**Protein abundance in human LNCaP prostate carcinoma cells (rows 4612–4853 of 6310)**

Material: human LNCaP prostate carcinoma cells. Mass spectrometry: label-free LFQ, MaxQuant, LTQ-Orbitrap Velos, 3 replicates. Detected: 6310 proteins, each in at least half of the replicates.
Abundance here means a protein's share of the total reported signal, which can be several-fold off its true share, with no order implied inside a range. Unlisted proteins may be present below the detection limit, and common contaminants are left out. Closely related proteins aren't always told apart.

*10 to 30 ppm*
3-ketoacyl-CoA thiolase, mitochondrial (ACAA2); Actin-related protein 6 (ACTR6); Adenylosuccinate synthetase isozyme 1 (ADSS1); AFG1-like ATPase (AFG1L); A-kinase anchor protein 11 (AKAP11); Probable RNA/DNA demethylase ALKBH6 (ALKBH6); Rho GTPase-activating protein 12 (ARHGAP12); Rho guanine nucleotide exchange factor 18 (ARHGEF18); ADP-ribosylation factor-like protein 6-interacting protein 1 (ARL6IP1); cAMP-regulated phosphoprotein 19 (ARPP19); Histone-lysine N-methyltransferase ASH1L (ASH1L).
Tether containing UBX domain for GLUT4 (ASPSCR1); Autophagy-related protein 2 homolog B (ATG2B); cDNA FLJ52307 (B4DJJ3); BRISC and BRCA1-A complex member 1 (BABAM1); B-cell lymphoma/leukemia 10 (BCL10); Breakpoint cluster region protein (BCR); Protein bicaudal D homolog 2 (BICD2); Transcription factor IIIB 90 kDa subunit (BRF1); Biotinidase (BTD); UPF0690 protein C1orf52 (C1orf52); Calcium/calmodulin-dependent protein kinase type 1 (CAMK1).
Calcium/calmodulin-dependent protein kinase type II subunit delta (CAMK2D); Calcium-regulated heat-stable protein 1 (CARHSP1); Protein Daple (CCDC88C); G2/mitotic-specific cyclin-B2 (CCNB2); Cyclin-C (CCNC); CD151 antigen (CD151); CD320 antigen (CD320); Cell division control protein 45 homolog (CDC45); CUGBP Elav-like family member 2 (CELF2); Centromere protein K (CENPK); Centrosomal protein of 131 kDa (CEP131).
Glutathione-specific gamma-glutamylcyclotransferase 2 (CHAC2); Dual specificity protein kinase CLK3 (CLK3); Metal transporter CNNM3 (CNNM3); Collagen alpha-1(XVIII) chain (COL18A1); Collagen alpha-1(VI) chain (COL6A1); Adapter molecule crk (CRK); Cystatin-C (CST3); RNA polymerase II subunit A C-terminal domain phosphatase (CTDP1); CTD small phosphatase-like protein 2 (CTDSPL2); Uncharacterized protein CXorf38 (CXorf38); Disheveled-associated activator of morphogenesis 1 (DAAM1).
Probable ATP-dependent RNA helicase DDX60 (DDX60); Differentially expressed in FDCP 6 homolog (DEF6); Derlin-2 (DERL2); Dihydrofolate reductase (DHFR); Disks large-associated protein 5 (DLGAP5); DnaJ homolog subfamily A member 4 (DNAJA4); DnaJ homolog subfamily C member 1 (DNAJC1); DnaJ homolog subfamily C member 30, mitochondrial (DNAJC30); Dihydropyrimidinase-related protein 4 (DPYSL4); ER degradation-enhancing alpha-mannosidase-like protein 3 (EDEM3); Histone-lysine N-methyltransferase EHMT1 (EHMT1).
Histone-lysine N-methyltransferase EHMT2 (EHMT2); Engulfment and cell motility protein 2 (ELMO2); Mitochondrial enolase superfamily member 1 (ENOSF1); DNA excision repair protein ERCC-6 (ERCC6); Exocyst complex component 6 (EXOC6); Exocyst complex component 6B (EXOC6B); Exosome complex component CSL4 (EXOSC1); Protein FAM177A1 (FAM177A1); Protein FAM234A (FAM234A); Protein FAM83H (FAM83H); F-box/LRR-repeat protein 18 (FBXL18).
F-box only protein 3 (FBXO3); F-box only protein 4 (FBXO4); FGGY carbohydrate kinase domain-containing protein (FGGY); Forkhead box protein O3 (FOXO3); Forkhead box protein P1 (FOXP1); Protein furry homolog-like (FRYL); Gamma-aminobutyric acid receptor-associated protein (GABARAP); Transcriptional repressor p66-alpha (GATAD2A); Ganglioside-induced differentiation-associated protein 2 (GDAP2); Gem-associated protein 6 (GEMIN6); Glucocorticoid modulatory element-binding protein 1 (GMEB1).
Bifunctional UDP-N-acetylglucosamine 2-epimerase/N-acetylmannosamine kinase (GNE); GPI-anchor transamidase component GPAA1 (GPAA1); G patch domain-containing protein 8 (GPATCH8); Growth hormone-regulated TBC protein 1 (GRTP1); Glycogen synthase kinase-3 alpha (GSK3A); General transcription factor IIH subunit 4 (GTF2H4); BLOC-2 complex member HPS6 (HPS6); Heat shock factor protein 1 (HSF1); Alpha-L-iduronidase (IDUA); Interferon-induced protein with tetratricopeptide repeats 5 (IFIT5); Intraflagellar transport protein 70A (IFT70A/IFT70B).
Integrator complex subunit 15 (INTS15); IQ motif and SEC7 domain-containing protein 1 (IQSEC1); Interleukin-1 receptor-associated kinase 1 (IRAK1); Iron-sulfur cluster assembly enzyme ISCU (ISCU); Intersectin-2 (ITSN2); Lysine-specific demethylase 3A (KDM3A); Lysine-specific demethylase 4B (KDM4B); KIAA0864 protein (KIAA0864); Kinesin-like protein KIF14 (KIF14); Kinesin-like protein KIF1C (KIF1C); La-related protein 6 (LARP6).
LIM domain-containing protein 1 (LIMD1); Leucine-rich repeat-containing protein 14 (LRRC14); E3 ubiquitin-protein ligase listerin (LTN1); MAP7 domain-containing protein 3 (MAP7D3); MAP3K12-binding inhibitory protein 1 (MBIP); MBT domain-containing protein 1 (MBTD1); Mediator of RNA polymerase II transcription subunit 19 (MED19); Mediator of RNA polymerase II transcription subunit 20 (MED20); tRNA N(3)-cytidine methyltransferase METTL8, mitochondrial (METTL8); E3 ubiquitin-protein ligase MGRN1 (MGRN1); Mid1-interacting protein 1 (MID1IP1).
Vacuolar fusion protein MON1 homolog B (MON1B); M-phase phosphoprotein 8 (MPHOSPH8); Large ribosomal subunit protein mL52 (MRPL52); Metastasis-associated protein MTA3 (MTA3); Methylenetetrahydrofolate reductase (NADPH) (MTHFR); Phosphatidylinositol-3,5-bisphosphate 3-phosphatase MTMR14 (MTMR14); Diphosphomevalonate decarboxylase (MVD); Myc proto-oncogene protein (MYC); Unconventional myosin-IXb (MYO9B); NEDD4-binding protein 2 (N4BP2); SOSS complex subunit B1 (NABP2).
Condensin complex subunit 2 (NCAPH); Neutral cholesterol ester hydrolase 1 (NCEH1); Nuclear receptor coactivator 2 (NCOA2); NADH dehydrogenase [ubiquinone] 1 subunit C1, mitochondrial (NDUFC1); Protein NEDD1 (NEDD1); E3 ubiquitin-protein ligase NEDD4 (NEDD4); Nucleolus and neural progenitor protein (NEPRO); Nuclear factor related to kappa-B-binding protein (NFRKB); Neugrin (NGRN); Protein FAN (NSMAF); 8-oxo-dGDP phosphatase NUDT18 (NUDT18).
Nucleoporin NUP42 (NUP42); ADP-ribose glycohydrolase OARD1 (OARD1); 2'-5'-oligoadenylate synthase 3 (OAS3); Outer dynein arm-docking complex subunit 4 (ODAD4); Oxysterol-binding protein-related protein 2 (OSBPL2); OTU domain-containing protein 4 (OTUD4); Inactive ubiquitin thioesterase OTULINL (OTULINL); Protein kinase C and casein kinase substrate in neurons protein 1 (PACSIN1); Poly [ADP-ribose] polymerase 2 (PARP2); PDZ and LIM domain protein 7 (PDLIM7); Phosphoglycerate kinase 2 (PGK2).
PHD finger protein 3 (PHF3); E3 SUMO-protein ligase PIAS4 (PIAS4); GPI-anchor transamidase component PIGU (PIGU); 1-phosphatidylinositol 4,5-bisphosphate phosphodiesterase beta-3 (PLCB3); 1-phosphatidylinositol 4,5-bisphosphate phosphodiesterase gamma-2 (PLCG2); Protein O-glucosyltransferase 1 (POGLUT1); DNA-directed RNA polymerase III subunit RPC7-like (POLR3GL); DNA-directed RNA polymerase III subunit RPC8 (POLR3H); Protein phosphatase 1 regulatory subunit 37 (PPP1R37); Neurabin-2 (PPP1R9B); Protein phosphatase PTC7 homolog (PPTC7).
Polyglutamine-binding protein 1 (PQBP1); DNA primase small subunit (PRIM1); Protein arginine N-methyltransferase 3 (PRMT3); Receptor-type tyrosine-protein phosphatase gamma (PTPRG); Pyridine nucleotide-disulfide oxidoreductase domain-containing protein 2 (PYROXD2); Ras-related protein Rab-17 (RAB17); Ras-related protein Rab-43 (RAB43); Ras-related protein Rab-8B (RAB8B); Ras-associated and pleckstrin homology domains-containing protein 1 (RAPH1); RNA-binding protein 6 (RBM6); RNA-binding motif protein, X-linked 2 (RBMX2).
Rho-related GTP-binding protein RhoB (RHOB); Ribonuclease H2 subunit C (RNASEH2C); mRNA-capping enzyme (RNGTT); Protein XRP2 (RP2); RNA polymerase II-associated protein 1 (RPAP1); Ribulose-phosphate 3-epimerase (RPE/RPEL1); Replication termination factor 2 (RTF2); RUN domain-containing protein 1 (RUNDC1); RWD domain-containing protein 2B (RWDD2B); Protein Smaug homolog 2 (SAMD4B); SAP30-binding protein (SAP30BP).
Store-operated calcium entry-associated regulatory factor (SARAF); Putative uncharacterized protein SEC14L2 (SEC14L2); Selenoprotein S (SELENOS); SAGA-associated factor 29 (SGF29); Solute carrier family 35 member F6 (SLC35F6); Pre-mRNA-splicing factor SLU7 (SLU7); SWI/SNF-related matrix-associated actin-dependent regulator of chromatin subfamily A containing DEAD/H box 1 (SMARCAD1); SWI/SNF-related matrix-associated actin-dependent regulator of chromatin subfamily D member 1 (SMARCD1); Survival motor neuron protein (SMN1); Vinexin (SORBS3); Msx2-interacting protein (SPEN).
Squalene monooxygenase (SQLE); START domain-containing protein 10 (STARD10); Supervillin (SVIL); Nesprin-1 (SYNE1); E3 ubiquitin-protein ligase synoviolin (SYVN1); Threonine aspartase 1 (TASP1); Deoxyribonuclease TATDN3 (TATDN3); Tax1-binding protein 3 (TAX1BP3); Tyrosyl-DNA phosphodiesterase 1 (TDP1); Tudor domain-containing protein 3 (TDRD3); Probable tRNA(His) guanylyltransferase (THG1L).
Protein kish-A (TMEM167A); Transmembrane protein 186 (TMEM186); Transmembrane protein 65 (TMEM65); DNA topoisomerase 3-alpha (TOP3A); Trafficking protein particle complex subunit 11 (TRAPPC11); Zinc finger protein RFP (TRIM27); E3 ubiquitin-protein ligase TRIM32 (TRIM32); Transient receptor potential cation channel subfamily M member 4 (TRPM4); Tetratricopeptide repeat protein 13 (TTC13); Tetratricopeptide repeat protein 39A (TTC39A); Dual specificity protein kinase TTK (TTK).
Alpha-tocopherol transfer protein-like (TTPAL); tRNA wybutosine-synthesizing protein 5 (TYW5); Ubiquitin-conjugating enzyme E2 Q1 (UBE2Q1); Ubinuclein-2 (UBN2); E3 ubiquitin-protein ligase UBR2 (UBR2); UDP-glucose:glycoprotein glucosyltransferase 2 (UGGT2); USP6 N-terminal-like protein (USP6NL); Ubiquitin carboxyl-terminal hydrolase 8 (USP8); Vasodilator-stimulated phosphoprotein (VASP); Vascular endothelial zinc finger 1 (VEZF1); Vacuole membrane protein 1 (VMP1).
Vacuolar protein-sorting-associated protein 25 (VPS25); Vacuolar protein sorting-associated protein 52 homolog (VPS52); WASH complex subunit 1 (WASHC1/WASH3P); WD repeat-containing protein 48 (WDR48); WD repeat-containing protein 54 (WDR54); Protein KIBRA (WWC1); Xyloside xylosyltransferase 1 (XXYLT1); Transcriptional coactivator YAP1 (YAP1); YEATS domain-containing protein 4 (YEATS4); Protein YIF1B (YIF1B); Protein YIPF4 (YIPF4).
Protein YIPF5 (YIPF5); Threonylcarbamoyl-AMP synthase (YRDC); Zinc finger and BTB domain-containing protein 10 (ZBTB10); Zinc finger and BTB domain-containing protein 21 (ZBTB21); Zinc finger CCCH domain-containing protein 14 (ZC3H14); Protein zer-1 homolog (ZER1); Zinc fingers and homeoboxes protein 1 (ZHX1); Zinc fingers and homeoboxes protein 2 (ZHX2); Zinc finger protein 316 (ZNF316); E3 SUMO-protein ligase ZNF451 (ZNF451); Zinc finger protein 579 (ZNF579).